# Homo sapiens UGT2B15 (UDP-glucuronosyltransferase 2B15)

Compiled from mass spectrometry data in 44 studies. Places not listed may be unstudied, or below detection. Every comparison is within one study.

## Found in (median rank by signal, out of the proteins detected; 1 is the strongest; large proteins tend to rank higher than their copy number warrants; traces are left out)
hepatocyte spheroids  #120 of 3400 (2 studies, 73 to 160)
primary hepatocytes  #150 of 4900 (3 studies, 46 to 360)
liver spheroids  #150 of 3700 (2 studies, 100 to 190)
liver  #260 of 4700 (20 studies, middle half 190 to 440)
liver microtissues  #150 of 1300 (1 study)
hepatocytes  #380 of 3800 (6 studies, 100 to 660)
HepaRG cells  #430 of 2200 (2 studies)
metastatic pancreatic ductal adenocarcinoma tumor  #1300 of 7000 (1 study)
appendix  #850 of 2000 (1 study)
LNCaP cells  #2600 of 6300 (4 studies, 1500 to 4200)
bile duct  #2200 of 4600 (1 study)
prostate cancer cells  #3300 of 5500 (2 studies, 700 to 6000)
LNCaP AI cells  #4000 of 6700 (1 study)
Calu-3 cells (Homo sapiens with Severe acute respiratory syndrome coronavirus 2)  #4400 of 7400 (1 study)

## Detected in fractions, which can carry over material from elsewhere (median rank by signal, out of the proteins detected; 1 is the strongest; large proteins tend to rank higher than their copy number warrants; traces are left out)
liver, low-speed pellet  #130 of 3600 (1 study)
liver, microsomes  #150 of 3800 (1 study)
liver, RIPA-soluble fraction  #270 of 2200 (1 study)

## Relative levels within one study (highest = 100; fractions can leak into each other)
hepatocytes 100, Kupffer cells 3, hepatic stellate cells 1

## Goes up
day 11 of differentiation vs day 0 iPSCs [human Ff-I01 iPSCs differentiated into hepatocyte-like cells in 2D culture]: 3.9-fold (n=3)
day 13 of differentiation vs day 0 iPSCs [human Ff-I01 iPSCs differentiated into hepatocyte-like cells in 2D culture]: 4.5-fold (n=3)
day 17 of differentiation vs day 0 iPSCs [human Ff-I01 iPSCs differentiated into hepatocyte-like cells in 2D culture]: 23-fold (n=2)
day 21 of differentiation vs day 0 iPSCs [human Ff-I01 iPSCs differentiated into hepatocyte-like cells in 2D culture]: 26-fold (n=3)
hepatocellular carcinoma vs intrahepatic cholangiocarcinoma on normal liver [fresh-frozen tumour tissue from patients with liver or bile duct cancers]: 9.3-fold (n=6)
NASH vs healthy liver [liver biopsies from adults]: 3.4-fold (n=4)

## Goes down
high-dose deoxynivalenol vs DMSO vehicle [differentiated human HepaRG hepatocyte-like cells]: 2-fold (n=4)
hepatocellular carcinoma tumor vs adjacent non-tumor tissue [liver tissue from patients with hepatocellular carcinoma]: 3-fold (n=124)
hepatocellular carcinoma tumor vs matched adjacent non-tumor tissue [liver tissue of hepatocellular carcinoma patients]: 6.3-fold (n=8)
lymphocyte-rich hepatocellular carcinoma vs adjacent normal tissue [formalin-fixed paraffin-embedded liver tissue from patients with hepatocellular carcinoma]: 2.5-fold (n=13)
severe alcohol-related hepatitis vs healthy liver [RIPA-soluble protein fraction of human liver tissue]: 3.3-fold (n=11)
10 nM R1881 vs ethanol vehicle [human LNCaP cells grown in charcoal-stripped serum medium]: quantified only in vehicle (n=3)

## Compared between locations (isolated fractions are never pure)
hepatic stellate cells vs hepatocytes [Homo sapiens]: 700-fold lower (n=3)
liver sinusoidal endothelial cells vs hepatocytes [Homo sapiens]: quantified only in Hepatocytes (n=3)